## Regulator of cell cycle RGCC (Rgcc) in Mus musculus

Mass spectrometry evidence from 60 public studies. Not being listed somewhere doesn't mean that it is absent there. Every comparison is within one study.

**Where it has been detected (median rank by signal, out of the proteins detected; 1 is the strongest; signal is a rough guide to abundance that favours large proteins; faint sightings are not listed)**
• gonadal adipose tissue  #1700 of 6400 (1 study)
• epididymal white adipose tissue  #1800 of 4800 (5 studies, 1100 to 2500)
• subcutaneous white adipose tissue  #2100 of 6100 (3 studies, 1900 to 2500)
• femur  #2200 of 6200 (1 study)
• lung  #2600 of 7000 (9 studies, middle half 2100 to 3800)
• brown adipose tissue  #2200 of 5000 (6 studies, 1200 to 3700)
• pelvis  #2500 of 6100 (1 study)
• skeletal muscle  #2600 of 6200 (2 studies, 2200 to 3100)
• dorsal root ganglion  #3300 of 8800 (2 studies)
• sciatic nerve  #3000 of 6700 (4 studies, 2000 to 4500)
• gonadal white adipocytes  #3200 of 7600 (1 study)
• adipose tissue  #3000 of 6500 (1 study)
• spleen  #3400 of 8300 (2 studies, 3100 to 3700)
• peripheral nerve  #2000 of 2900 (1 study)
• thymus  #3600 of 7800 (3 studies, 2400 to 4200)
• left ventricle  #2900 of 4800 (1 study)
• ovary  #3700 of 7900 (1 study)
• right ventricle  #3000 of 4900 (1 study)
• forearm bone  #3400 of 6400 (1 study)
• heart  #3000 of 4900 (4 studies, 2100 to 3400)
• γδT17 cells  #3400 of 6100 (1 study)
• peritoneal macrophages  #3700 of 6800 (1 study)
• Hoxb8 progenitor cells  #3100 of 4800 (1 study)
• astrocytes  #3600 of 6200 (1 study)
• CD8+ T cells  #4100 of 7900 (1 study)
• Th2 cells  #4400 of 7200 (1 study)
• diaphragm  #4100 of 6100 (1 study)
• forebrain  #5000 of 7600 (1 study)
• blood progenitor cells  #5300 of 8300 (1 study)
• brain endothelial cells  #5000 of 7200 (1 study)
• mammary xenograft tumor (Homo sapiens with Mus musculus)  #5500 of 8100 (1 study)

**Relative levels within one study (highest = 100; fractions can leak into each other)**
• gonadal adipose tissue 100, subcutaneous white adipose tissue 98, lung 53, skeletal muscle 39
• sciatic nerve 100, dorsal root ganglion 81, dorsal spinal cord 22, paw skin 15

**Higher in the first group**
• high-fat diet-induced obesity vs chow-fed control [inguinal white adipose tissue of adult male C57BL/6J mice]: 3× (n=5)
• IgE and IL-4 vs untreated [cultured primary mouse mast cells]: quantified only in IgE + IL-4 (n=4)

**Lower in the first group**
• GATA-2 -77 enhancer mutant vs wild type [FACS-sorted blood progenitor cells from mice]: 3.1× (n=3)
• adenine-induced chronic kidney disease vs control diet, both vehicle-treated [tibial bone marrow of adult male C57BL/6JCrl mice]: 2.3× (n=5)
• Usp30 knockout vs wild type, both restimulated with anti-CD3 for 4.5 h [in vitro activated cytotoxic T lymphocytes from mouse, maintained in IL-2]: 1.8× (n=4)
• cycloheximide vs none, during 4.5 h anti-CD3 restimulation, wild type [in vitro activated cytotoxic T lymphocytes from mouse, maintained in IL-2]: 42× (n=4)
• doxycycline (4.5 h) vs untreated, both restimulated with anti-CD3 [mouse cytotoxic T lymphocytes (CD8+ effector T cells) expanded in culture]: 4.5× (n=4)
• 8 weeks high-fat diet vs 8 weeks regular chow [epididymal visceral white adipose tissue of mice]: 4.4× (n=5)
• 4 weeks high-fat diet then 4 weeks chow vs 8 weeks regular chow [epididymal visceral white adipose tissue of mice]: 17× (n=5)
• AML1-ETO-driven vs MLL-AF9-driven leukemia [leukemia stem cell-enriched GFP+Kit+ bone marrow cells from mice transplanted with LSK cells transduced with an oncogene]: 5.8× (n=4)
• bleomycin (21 days) vs PBS, in wild type [lung of adult C57BL/6J mice]: 1.7× (n=3)
• spared nerve injury vs sham surgery, 14 days after [sciatic nerve of 4-week-old male mice]: 1.6× (n=6)
• 4 weeks vs 1 week of age [spleen of C57BL/6J mice]: 3.3× (n=10)
• 8 weeks vs 4 weeks of age [spleen of C57BL/6J mice]: 2.4× (n=10)
• IL-1β and IL-23 (psoriatic) vs IL-7 alone (homeostatic) [in vitro-expanded IL-17-producing γδ T cells from mouse lymph nodes]: 1.8× (n=12)

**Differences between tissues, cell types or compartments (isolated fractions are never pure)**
• dorsal spinal cord vs dorsal root ganglia [Mus musculus]: 3.4× lower (n=6)
• lung vs liver, ZT7 [Mus musculus nuclear extract]: quantified only in Lung ZT7 (n=3)
• lung vs liver, ZT10 [Mus musculus nuclear extract]: quantified only in Lung ZT10 (n=3)

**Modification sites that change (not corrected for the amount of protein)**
• S102 phosphorylation (Q9DBX1): insulin stimulation vs no insulin, both untreated [3T3-L1 adipocytes differentiated in culture from fibroblasts]: 2.3× higher (n=4)
• S65 phosphorylation (Q9DBX1): insulin (100 nM, 10 min) vs no insulin, in MPQ-treated cells [mouse 3T3-L1 adipocytes differentiated in culture]: quantified only in MPQ insulin (n=4)
• S75 phosphorylation (Q9DBX1): BCNU and auranofin (2 h) vs untreated, both stimulated with insulin [3T3-L1 adipocytes differentiated in culture from fibroblasts]: 2.6× higher (n=4)
• S77 phosphorylation (Q9DBX1): insulin (100 nM, 10 min) vs no insulin, in control cells [mouse 3T3-L1 adipocytes differentiated in culture]: 2.7× higher (n=6)
• S91 phosphorylation (Q9DBX1): chronic insulin vs untreated, both insulin-stimulated [mouse 3T3-L1 adipocytes differentiated in culture]: 1.8× higher (n=4)
• S97 phosphorylation (Q9DBX1): BCNU and auranofin (2 h) vs untreated, both without insulin [3T3-L1 adipocytes differentiated in culture from fibroblasts]: 1.6× higher (n=4)
• S97 phosphorylation (Q9DBX1): insulin stimulation vs no insulin, both untreated [3T3-L1 adipocytes differentiated in culture from fibroblasts]: 3.1× higher (n=4)
• S97 phosphorylation (Q9DBX1): insulin (100 nM, 10 min) vs no insulin, in dexamethasone-treated cells [mouse 3T3-L1 adipocytes differentiated in culture]: 1.8× higher (n=4)
• S97 phosphorylation (Q9DBX1): insulin (100 nM, 10 min) vs no insulin, in MPQ-treated cells [mouse 3T3-L1 adipocytes differentiated in culture]: 2.1× higher (n=4)
• S97 phosphorylation (Q9DBX1): quizartinib (24 h) vs untreated [mouse Ba/F3 cells expressing FLT3-ITD with the insertion in the juxtamembrane domain]: 3× lower (n=4)
• S97 phosphorylation (Q9DBX1): etoposide (0.5 µM, 4 h) vs untreated [mouse embryonic stem cells grown in SILAC medium]: 1.5× higher (n=2)
• S97 phosphorylation (Q9DBX1): enalapril and metoprolol vs saline, in sham-operated mice [left ventricle tissue of adult mice]: 2× lower (n=6)
• S97 phosphorylation (Q9DBX1): pilocarpine-induced status epilepticus vs mock treatment, both 24 h after, diazepam given to both [hippocampus of adult male C57BL/6N mice]: 1.7× higher (n=4)
• T111 phosphorylation (Q9DBX1): insulin (100 nM, 10 min) vs no insulin, in control cells [mouse 3T3-L1 adipocytes differentiated in culture]: 20× higher (n=6)
• T111 phosphorylation (Q9DBX1): insulin (100 nM, 10 min) vs no insulin, in MPQ-treated cells [mouse 3T3-L1 adipocytes differentiated in culture]: 20× higher (n=4)
• T99 phosphorylation (Q9DBX1): insulin (100 nM, 10 min) vs no insulin, in control cells [mouse 3T3-L1 adipocytes differentiated in culture]: 2× higher (n=6)